## GAS2-like protein 1 (GAS2L1) in Homo sapiens

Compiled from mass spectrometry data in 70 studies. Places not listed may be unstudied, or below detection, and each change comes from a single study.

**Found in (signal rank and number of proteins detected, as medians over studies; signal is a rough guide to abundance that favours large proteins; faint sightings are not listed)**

• occipital cortex: rank 680 of 3800 (1 study)
• platelets: rank 1400 of 3300 (4 studies, 790 to 1600)
• blood platelets: rank 1600 of 3700 (2 studies, 1200 to 1900)
• skeletal muscle fibers: rank 1600 of 3200 (1 study)
• blood: rank 1700 of 3400 (1 study)
• skeletal muscle: rank 2300 of 5100 (1 study)
• peripheral blood mononuclear cells: rank 2600 of 6500 (2 studies, 2000 to 3200)
• Jurkat cells: rank 3100 of 7700 (3 studies, 600 to 5500)
• brain: rank 2200 of 3400 (2 studies, 48 to 4400)
• mesenchymal stem cells: rank 3300 of 6800 (1 study)
• MFM223 and MDA-MB-231 cells: rank 3500 of 6900 (1 study)
• D283 Med cells: rank 4900 of 9600 (1 study)
• 22Rv1 cells: rank 4300 of 7300 (1 study)
• HT-1080 cells: rank 4900 of 8900 (1 study)
• fibroblasts: rank 4500 of 7300 (1 study)
• fibroblasts (Homo sapiens with Murine respirovirus): rank 4500 of 7300 (1 study)
• prefrontal cortex: rank 4900 of 8500 (1 study)
• MDA-MB-231 cells: rank 5100 of 9300 (3 studies, 4600 to 5800)
• liver sinusoidal endothelial cells: rank 4400 of 6800 (1 study)
• A2780 cells: rank 4700 of 7600 (2 studies, 4600 to 4800)
• SUM159PT cells: rank 4400 of 6400 (1 study)
• mesangial cells: rank 4700 of 6800 (1 study)
• LNCaP cells: rank 5500 of 8800 (1 study)
• U2OS cells: rank 5200 of 8000 (5 studies, 5000 to 6400)
• LM2 cells: rank 5000 of 7100 (1 study)
• NCI-H1975 cells: rank 5500 of 7900 (1 study)
• MDA-MB-468 cells: rank 6400 of 11000 (1 study)
• SH-SY5Y cells: rank 6100 of 9400 (2 studies, 5900 to 6200)
• Huh7 cells: rank 6500 of 11000 (1 study)
• SK-MEL-28 cells: rank 6700 of 11000 (1 study)
• 1321N1 cells: rank 6700 of 11000 (1 study)
• HCT116 cells: rank 6900 of 11000 (1 study)
• HEK293 cells: rank 7000 of 11000 (1 study)

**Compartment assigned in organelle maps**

• nucleus (UniProt gives cytoplasm and cytoskeleton): U2OS cells

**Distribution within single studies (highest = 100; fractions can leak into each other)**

• HCC1569 cells 100, SK-BR-3 cells 70, HCC70 cells 68, BT-549 cells 66, down to HCC1937 cells 45
• HCC1143 cells 100, MDA-MB-157 cells 75, CAL-51 cells 55, SUM149PT cells 54, down to HCC38 cells 44
• CCRF-HSB-2 cells 100, A3 cells 96, MOLT-16 cells 73, COG-LL-332h cells 59, down to COG-LL-394h cells 13
• NOMO-1 cells 100, MOLM-16 cells 22, K562 cells 9

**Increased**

• NP-40-soluble fraction of human IMR90 lung fibroblasts | replicative senescent vs proliferative, both ATP-supplemented | 1.6x (n=4)
• human iPSC-derived endothelial cells vs human induced pluripotent stem cells | iPSC-derived endothelial cells (day 21) vs undifferentiated iPSCs | 6.2x (n=3)
• human Ff-I01 iPSCs differentiated into hepatocyte-like cells in 2D culture | day 4 of differentiation vs day 0 iPSCs | 3x (n=2)
• human Ff-I01 iPSCs differentiated into hepatocyte-like cells in 2D culture | day 7 of differentiation vs day 0 iPSCs | 3.4x (n=3)
• human Ff-I01 iPSCs differentiated into hepatocyte-like cells in 2D culture | day 9 of differentiation vs day 0 iPSCs | 3.9x (n=3)
• human Ff-I01 iPSCs differentiated into hepatocyte-like cells in 2D culture | day 11 of differentiation vs day 0 iPSCs | 2.3x (n=3); this study has 2 more such comparisons
• human MCF7 breast cancer cells | long-term estrogen-deprived (LTED) cells in their own estrogen-free medium vs parental cells in normal medium | 1.6x (n=3)
• human MCF7 breast cancer cells | long-term estrogen deprivation vs parental regular medium | 1.7x (n=3)
• human RPE1 cells arrested in G1 with palbociclib | palbociclib alone (enlarged) vs palbociclib plus Torin1 for 6 days | 1.5x (n=3)
• human WI-38 fibroblast cells | aging vs control | 1.7x

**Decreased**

• human induced pluripotent stem cells 201B7 vs human dermal fibroblasts HDF1388 in culture | iPSC 201B7 vs parental dermal fibroblasts | quantified only in Fibroblasts (n=3)
• human MDA-MB-231 breast cancer cells | WEHI-092 (10 µM, 24 h) vs DMSO | 1.6x (n=4)
• human NCI-H1944 lung adenocarcinoma cells | IFN-γ (48 h) vs no IFN-γ, both with PTP4A1 siRNA | 1.3x (n=3)
• in vitro differentiated human SGBS adipocytes | 10 µM TBBPA vs DMSO (8 days) | 1.8x (n=4)
• in vitro differentiated human SGBS adipocytes | 10 µM TCBPA vs DMSO (8 days) | 1.7x (n=4)
• human SH-SY5Y neuroblastoma cells | differentiation for 10 days vs undifferentiated, wild type | 1.9x (n=3)
• PMA-differentiated human THP-1 macrophages | MVA infection (12 h) vs mock-infected (12 h) | 1.4x (n=2)
• PMA-differentiated human THP-1 macrophages | MVA infection with cytosine arabinoside (12 h) vs mock-infected (12 h) | 1.4x (n=2)

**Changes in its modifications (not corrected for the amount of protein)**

• S297 phosphorylation (Q99501): human HCT116 cells | Salmonella infection (30 min) vs uninfected | 2.3x lower (n=3)
• S297 phosphorylation (Q99501): human ML-1 cells | 10% serum (10 min) vs untreated | 12x lower (n=4)
• S306 phosphorylation (Q99501): human HCT116 cells | Salmonella infection (30 min) vs uninfected | 2.4x lower (n=3)
• S316 phosphorylation (Q99501): human HaCaT cells | 10% serum (10 min) vs untreated | 1.5x higher (n=4)
• S316 phosphorylation (Q99501): human retinal pigment epithelial cells | okadaic acid vs untreated | 1.4x lower (n=3)
• S316 phosphorylation (Q99501): differentiated human SGBS adipocytes at day 12 | 2 µM rosiglitazone vs solvent control | 3.6x higher (n=4)
• S352 phosphorylation (Q99501): human HaCaT cells | 10% serum (10 min) vs untreated | 68x higher (n=4)
• S352 phosphorylation (Q99501): human MIA PaCa-2 pancreatic cancer cells | MRTX1257 (24 h) vs DMSO | 1.5x higher (n=4)
• S352 phosphorylation (Q99501): human retinal pigment epithelial cells | okadaic acid vs untreated | 2.4x lower (n=3)
• S352 phosphorylation (Q99501): differentiated human SGBS adipocytes at day 12 vs human SGBS preadipocytes | differentiated adipocytes (solvent) vs preadipocytes | 3x higher (n=4)
• S352 and/or S355 phosphorylation (Q99501): human foreskin fibroblast HFF-1 cells | monkeypox virus infection (24 h) vs mock | 1.6x higher (n=5)
• S355 phosphorylation (Q99501): washed blood platelets from healthy adult volunteers | CRP-XL (10 µg/ml, 5 min) vs resting | 3.6x lower (n=5)
• S355 phosphorylation (Q99501): human RPE1 epithelial cells | DYRK1B-SFB overexpression (doxycycline, 36 h) vs DYRK1B control line | 1.3x higher (n=2)
• S394 phosphorylation (Q99501): human cardiac myocytes (HCM) in culture | 10% serum (10 min) vs untreated | 2.3x lower (n=4)
• S394 phosphorylation (Q99501): human DLD-1 cells | 10% serum (10 min) vs untreated | 2.4x lower (n=4)
• S394 phosphorylation (Q99501): human HaCaT cells | 10% serum (10 min) vs untreated | 2.2x lower (n=4)
• S394 phosphorylation (Q99501): human HCT116 cells | Salmonella infection (30 min) vs uninfected | 1.8x lower (n=3)
• S429 phosphorylation (Q99501): human cardiac myocytes (HCM) in culture | 10% serum (10 min) vs untreated | 29x lower (n=4)
• S429 phosphorylation (Q99501): human HaCaT cells | 10% serum (10 min) vs untreated | 2x lower (n=4)
• S429 phosphorylation (Q99501): human ML-1 cells | 10% serum (10 min) vs untreated | 1.6x lower (n=4)
• S436 phosphorylation (Q99501): washed blood platelets from healthy adult volunteers | CRP-XL (10 µg/ml, 5 min) vs resting | 1.4x lower (n=5)
• S436 and/or S438 phosphorylation (Q99501): human foreskin fibroblast HFF-1 cells | monkeypox virus infection (24 h) vs mock | 2.4x lower (n=5)
• S436 and/or S438 phosphorylation (Q99501): human Jurkat T cells | activation for 18 h vs unstimulated | 1.6x lower (n=3)
• S470 phosphorylation (Q99501): human RPE-1 retinal pigment epithelial cells | DYRK1A(WT)-SFB overexpression vs parental | 1.8x lower (n=4)
• S470 phosphorylation (Q99501): human RPE-1 retinal pigment epithelial cells | kinase-dead DYRK1A(K188R)-SFB vs wild-type DYRK1A-SFB overexpression | 1.4x higher (n=4)
• S479 phosphorylation (Q99501): human HaCaT cells | 10% serum (10 min) vs untreated | 4.9x lower (n=4)
• S479 phosphorylation (Q99501): human pluripotent stem cells differentiating into cerebral organoids | 4 days vs 0 min of differentiation | 2.1x higher (n=4)
• S479 phosphorylation (Q99501): human pluripotent stem cells differentiating into cerebral organoids | 8 days vs 0 min of differentiation | 2.6x higher (n=4)
• S479 and/or S486 phosphorylation (Q99501): human foreskin fibroblast HFF-1 cells | monkeypox virus infection (24 h) vs mock | 1.7x lower (n=5)
• S489 phosphorylation (Q99501): washed blood platelets from healthy adult volunteers | CRP-XL (10 µg/ml, 5 min) vs resting | 1.4x lower (n=5)
• S489 phosphorylation (Q99501): human RPE1 epithelial cells | DYRK1B-SFB overexpression (doxycycline, 36 h) vs DYRK1B control line | 1.7x higher (n=2)
• S489 phosphorylation (Q99501): human RPE-1 retinal pigment epithelial cells | DYRK1A(WT)-SFB overexpression vs parental | 1.9x higher (n=4)
• S489 phosphorylation (Q99501): human RPE-1 retinal pigment epithelial cells | kinase-dead DYRK1A(K188R)-SFB vs wild-type DYRK1A-SFB overexpression | 2.1x lower (n=4)
• S490 phosphorylation (Q99501): human RPE-1 retinal pigment epithelial cells | DYRK1A(WT)-SFB overexpression vs parental | 2.2x higher (n=4)
• S490 phosphorylation (Q99501): human RPE-1 retinal pigment epithelial cells | kinase-dead DYRK1A(K188R)-SFB vs wild-type DYRK1A-SFB overexpression | 2.1x lower (n=4)
• S490 phosphorylation (Q99501): differentiated human SGBS adipocytes at day 12 | 2 µM rosiglitazone vs solvent control | 12x higher (n=4)
• S490 phosphorylation (Q99501): differentiated human SGBS adipocytes at day 12 vs human SGBS preadipocytes | differentiated adipocytes (solvent) vs preadipocytes | 7.4x lower (n=4)
• S492 phosphorylation (Q99501): human RPE-1 retinal pigment epithelial cells | DYRK1A(WT)-SFB overexpression vs parental | 2.7x higher (n=4)
• S492 phosphorylation (Q99501): human RPE-1 retinal pigment epithelial cells | kinase-dead DYRK1A(K188R)-SFB vs wild-type DYRK1A-SFB overexpression | 2.9x lower (n=4)
• S620 phosphorylation (Q99501): human BT-474 cells | 10% serum (10 min) vs untreated | 2.4x higher (n=4)
• S657 phosphorylation (Q99501): human BT-474 cells | 10% serum (10 min) vs untreated | 2.9x higher (n=4)
• S657 phosphorylation (Q99501): human HaCaT cells | 10% serum (10 min) vs untreated | 1.9x higher (n=4)
• S657 phosphorylation (Q99501): human hepatocellular carcinoma cells, phosphopeptide-enriched | glucagon vs vehicle | 14x higher (n=4)
• T220 phosphorylation (Q99501): human retinal pigment epithelial cells | USP7 inhibitor (2 h) vs untreated | 1.8x lower (n=3)
• T220 phosphorylation (Q99501): human retinal pigment epithelial cells | USP7 inhibitor (4 h) vs untreated | 2.4x lower (n=2)
• T220 phosphorylation (Q99501): human retinal pigment epithelial cells | okadaic acid vs untreated | 2.3x lower (n=3)
• T334 phosphorylation (Q99501): human HaCaT cells | 10% serum (10 min) vs untreated | 1.7x lower (n=4)
• T334 phosphorylation (Q99501): human PANC-1 pancreatic carcinoma cells | vvDD-IL2 vaccinia virus infection vs mock | 1.8x lower (n=4)
• T334 phosphorylation (Q99501): human RPE-1 retinal pigment epithelial cells | DYRK1A(WT)-SFB overexpression vs parental | 2.2x lower (n=4)
• T334 phosphorylation (Q99501): human RPE-1 retinal pigment epithelial cells | kinase-dead DYRK1A(K188R)-SFB vs wild-type DYRK1A-SFB overexpression | 2.2x higher (n=4)
• T369 phosphorylation (Q99501): human HaCaT cells | 10% serum (10 min) vs untreated | 7x lower (n=4)
• T376 phosphorylation (Q99501): human D425 medulloblastoma cells | Prostetin (250 nM, 1 h) vs DMSO, both stimulated with bFGF | 2x lower (n=3)